Title: Foxred1 (FAD-dependent oxidoreductase domain-containing protein 1), Mus musculus [Q3TQB2]

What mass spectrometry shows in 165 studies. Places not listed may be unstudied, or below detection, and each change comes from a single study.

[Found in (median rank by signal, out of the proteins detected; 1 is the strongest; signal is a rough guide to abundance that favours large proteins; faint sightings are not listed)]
MIN6 cells	#76 of 8300 (1 study)
subcutaneous adipose tissue	#720 of 8700 (1 study)
sperm	#480 of 2700 (1 study)
visceral adipose tissue	#880 of 8700 (1 study)
primary neurons	#1700 of 9200 (1 study)
B16-F10 cells	#1600 of 7400 (1 study)
B cells	#1600 of 7500 (1 study)
cardiomyocytes	#1600 of 5800 (2 studies, 1100 to 2100)
spinal cord macrophages	#1900 of 8400 (1 study)
ML-1 cells	#1800 of 7000 (1 study)
kidney tubules	#1700 of 6100 (2 studies)
immortalized macrophages	#1600 of 4900 (1 study)
gastruloids	#2200 of 5500 (1 study)
hepatoma cells	#2800 of 8600 (1 study)
naive CD4+ T cells	#2100 of 4500 (1 study)
heart left ventricle	#2200 of 5100 (2 studies, 2200 to 2300)
colon	#3100 of 9400 (2 studies, 540 to 5600)
brown adipose tissue	#2200 of 4700 (7 studies, 500 to 3800)
right atrium	#2500 of 5500 (2 studies, 2100 to 2800)
Hepa 1-6 cells	#2900 of 7800 (1 study)
N9 microglia	#2700 of 6300 (1 study)
NSC-34 cells	#2700 of 6300 (1 study)
left atrium	#2500 of 5300 (2 studies, 1900 to 3000)
CD8+ T cells	#2900 of 7100 (5 studies, 2300 to 4500)
right ventricle	#2400 of 4900 (3 studies, 1900 to 3000)
hepatocytes	#3000 of 7100 (2 studies, 2600 to 3400)
left ventricle	#2500 of 4900 (4 studies, 1900 to 3100)
cortical astrocytes	#3000 of 6500 (1 study)
lymph node T cells	#3200 of 7000 (1 study)
spleen	#3600 of 8700 (2 studies, 1600 to 5600)
kidney	#3100 of 6600 (12 studies, middle half 2700 to 3600)
BV-2 cells	#3200 of 7100 (2 studies, 2200 to 4300)
heart	#2700 of 4900 (12 studies, middle half 1700 to 3000)
MH22a cells	#3100 of 6300 (1 study)
CD4+ T cells	#3500 of 7400 (3 studies, 3500 to 4100)
embryo	#3100 of 5700 (1 study)
IMG microglial cells	#3600 of 7700 (2 studies, 3300 to 3900)
T cells	#3300 of 6100 (1 study)
cerebral cortex	#3900 of 8600 (1 study)
cancer-associated fibroblasts	#3200 of 5500 (1 study)
hypothalamus	#3500 of 6600 (2 studies, 2500 to 4500)
liver	#3400 of 6100 (28 studies, middle half 2600 to 4000)
round spermatids	#3700 of 7000 (1 study)
colon epithelial cells	#3700 of 6800 (3 studies, 3100 to 3800)
microglia	#4100 of 8500 (2 studies, 1600 to 6700)
dorsal root ganglion	#4200 of 8800 (2 studies, 3100 to 5300)
spinal cord stem cell cultures	#4000 of 7700 (1 study)
intestinal epithelial cells	#3900 of 7300 (1 study)
hematopoietic progenitor cells	#3800 of 6600 (1 study)
testis	#4300 of 8400 (3 studies, 280 to 4300)
glomerulus	#3700 of 6200 (2 studies, 2200 to 5200)
hippocampal neurons	#4200 of 8000 (1 study)
activated B cells	#4200 of 7800 (2 studies, 3800 to 4500)
somites	#4200 of 7800 (1 study)
embryonic stem cells	#4000 of 7200 (6 studies, 1900 to 5000)
colon epithelium (Mus musculus with Citrobacter rodentium)	#3900 of 6300 (1 study)
Th2 cells	#4100 of 7100 (1 study)
immortalized bone marrow-derived macrophages	#3900 of 6300 (1 study)
Th17 cells	#3800 of 6000 (1 study)
large intestine	#4200 of 7300 (1 study)
anterior presomitic mesoderm	#4300 of 7800 (1 study)
brain	#4200 of 7400 (7 studies, 3400 to 5700)
RAW264.7 cells	#3700 of 5500 (2 studies, 3200 to 4300)
preosteoclasts	#3800 of 5600 (1 study)
adipose tissue	#4100 of 6500 (1 study)
head	#3900 of 5800 (1 study)
Neuro-2a cells	#4300 of 7200 (2 studies, 3900 to 4800)
cortical neurons	#4200 of 6900 (1 study)
spermatogonia	#4400 of 7300 (1 study)
posterior presomitic mesoderm	#4500 of 7800 (1 study)
embryonic fibroblasts	#4500 of 7600 (6 studies, 960 to 6000)
LM3 cells	#4000 of 5800 (1 study)
spermatocytes	#4400 of 7000 (1 study)
cerebellum	#4100 of 6000 (1 study)
bone marrow-derived macrophages	#4700 of 7800 (1 study)
thalamus	#5000 of 8800 (1 study)
stomach	#4700 of 7400 (2 studies, 4600 to 4800)
kidney glomerulus	#5100 of 8800 (1 study)
pancreatic cancer cells	#4700 of 7100 (1 study)
blood progenitor cells	#5100 of 8300 (1 study)
fibroblasts	#5100 of 7900 (1 study)
intestine	#5300 of 8000 (1 study)
striatum	#5500 of 8300 (2 studies, 5000 to 6100)
glomeruli	#6600 of 9700 (1 study)
lung	#6800 of 9700 (1 study)

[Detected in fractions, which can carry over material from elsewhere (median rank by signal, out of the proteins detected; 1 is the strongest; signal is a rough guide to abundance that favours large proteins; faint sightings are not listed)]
brown adipose tissue, mitochondria	#950 of 4300 (1 study)
bone marrow, membranes	#2200 of 8900 (1 study)

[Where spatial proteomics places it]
mitochondrion	cortical neurons, liver, E14TG2a cells

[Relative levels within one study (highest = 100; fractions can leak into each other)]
brain 100, heart 99, kidney 70, stomach 43, down to subcutaneous white adipose tissue 35
fractions of 4T1 cells: blebbisomes 100, motile vesicles 50, 2800 g pellet 31, large extracellular vesicles 8, down to small extracellular vesicles 4

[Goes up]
B cells purified from lymph nodes of adult C57BL/6 mice; anti-CD40 + IL-4 (40 h) vs naive: 1.6x (n=3)
B cells purified from lymph nodes of adult C57BL/6 mice; anti-IgM + anti-CD40 + IL-4 (40 h) vs naive: 1.9x (n=3)
B cells purified from lymph nodes of adult C57BL/6 mice; anti-IgM + IL-4 (40 h) vs naive: 1.5x (n=3)
brain of C57BL/6J mice; 4 weeks vs 1 week of age: 2.1x (n=9)
CD8 T cells from spleen of mice; Ant2 knockout vs wild type: quantified only in Ant2 knockout (n=5)
EpCAM+ colonic epithelial cells sorted from distal colon of C57BL/6 mice; CRM12 C. rodentium-attached cells (6 dpi) vs uninfected: 1.4x (n=3)
mouse embryonic fibroblasts and early iPSC colonies during reprogramming with Yamanaka factors; CYLD-deficient vs wild-type, day 3 of reprogramming: 2.2x (n=3)
liver of mice; liver-specific Lonp1 knockout vs wild type: 3.3x (n=3)
quiescent primary lung fibroblasts from mice, grown to confluence in culture; 32 °C vs 37 °C, both in 350 mOsm/l medium: 1.4x (n=2)
allograft tumors of mouse melanoma cells grown in C57BL/6 mice; Ndufs4 knockout vs non-targeting control: 1.3x (n=4)
oocyte-like cells (mini-oocytes) induced in culture from mouse embryonic stem cells vs fully grown oocytes collected from ovaries of mice; 4F mini-oocytes (day 21) vs in vivo fully grown oocytes: 2x (n=3)
oocyte-like cells (mini-oocytes) induced in culture from mouse embryonic stem cells vs fully grown oocytes collected from ovaries of mice; 8F mini-oocytes (day 21) vs in vivo fully grown oocytes: 2.1x (n=3)
quadriceps muscle of young mice; voluntary wheel running vs sedentary, female mice at ZT16: 1.5x (n=3)
sorted male germ cells from mouse testis; zygotene vs leptotene spermatocytes: 3.1x (n=3)
subcutaneous white adipose tissue of male C57BL/6J mice; cold (5 °C) vs thermoneutral (30 °C), 3 weeks: 2.6x (n=5)

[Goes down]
in vitro activated cytotoxic T lymphocytes from mouse, maintained in IL-2; Usp30 knockout vs wild type, both restimulated with anti-CD3 for 4.5 h: 3.3x (n=4)
hearts of mice; AAV wild-type Rbm20 vs PBS, in wild-type mice: 1.3x (n=4)
hearts of mice; Rbm20-R636Q homozygous (DCM) vs wild type, both given PBS: 1.4x (n=4)
NP-40 soluble fraction of left ventricles of 14-17 week old mice; Rbm20 P635L knock-in vs wild type: 1.3x (n=6)
immortalized adult-derived mouse microglial (IMG) cells; LPS (24 h) vs untreated, in Kdm5b knockout cells: 1.5x (n=3)
mouse kidney medullary (KM) cells; ethanol vs untreated, in wild-type cells: quantified only in WT untreated (n=3)
left ventricle of adult mice; high-fat diet, L-NAME and chronic hypoxia vs standard chow diet: 1.6x (n=5)
oocytes isolated from mouse ovaries; postnatal day 5 vs day 2: 1.6x (n=6)
mouse RAW264.7 macrophage cell line; IFN-γ and LPS (24 h) vs untreated: 2.7x (n=3, technical repeats)
sorted male germ cells from mouse testis; round spermatids vs late diplotene spermatocytes: 2x (n=3)

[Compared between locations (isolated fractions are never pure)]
extracellular vesicles from mouse 4T1 breast cancer cells; MoVes vs small EVs: 14x higher (n=3)
extracellular vesicles from mouse 4T1 breast cancer cells; MoVes vs large EVs: 4.5x higher (n=3)
Mus musculus; kidney vs brain: 1.5x higher (n=2)